**Arabidopsis thaliana GET3A (ATPase GET3A)**

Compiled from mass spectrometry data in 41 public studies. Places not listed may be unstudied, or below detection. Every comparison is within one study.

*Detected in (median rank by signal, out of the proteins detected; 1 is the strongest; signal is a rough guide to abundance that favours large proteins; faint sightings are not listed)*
  seed: no. 1300 of 7800 (1 study)
  leaf epidermis: no. 960 of 3700 (1 study)
  root: no. 1300 of 5700 (6 studies, 640 to 1900)
  rosette: no. 1300 of 4600 (2 studies, 1300 to 1400)
  leaf trichomes: no. 620 of 940 (1 study)
  leaf epidermis (Arabidopsis thaliana with Fusarium graminearum): no. 1200 of 3600 (1 study)
  shoot: no. 1500 of 4400 (5 studies, 1100 to 2300)
  dry seed: no. 1200 of 2800 (1 study)
  seedling: no. 1700 of 4500 (14 studies, middle half 1500 to 2200)
  whole plant: no. 1900 of 4600 (5 studies, 1200 to 2300)
  leaf: no. 1600 of 3100 (3 studies, 1000 to 1700)
  cultured cells: no. 2500 of 4700 (2 studies, 1400 to 3500)
  cell suspension culture: no. 2500 of 4800 (1 study)
  mature pollen: no. 2400 of 3700 (1 study)

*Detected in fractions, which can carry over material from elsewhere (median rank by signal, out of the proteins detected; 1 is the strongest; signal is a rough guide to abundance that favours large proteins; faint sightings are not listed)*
  seed, monosomes: no. 1100 of 6300 (1 study)
  seed, polysomes: no. 1000 of 5300 (1 study)
  cell suspension culture, soluble fraction: no. 1200 of 6000 (1 study)

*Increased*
  rosette leaves of hydroponically grown Arabidopsis thaliana Col-0 plants; simultaneous copper and iron deficiency vs control: quantified only in Cu+Fe deficiency (n=4)
  3-day-old Arabidopsis thaliana seedlings; bpg2 mutant with heterozygous uS10c deletion vs wild type: 2.5x (n=3)

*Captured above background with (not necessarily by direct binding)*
  anti-GFP pull-downs from three-week-old Arabidopsis thaliana plants; SWI3D-YFP pull-down vs YFP-only control: 3.4x (n=3)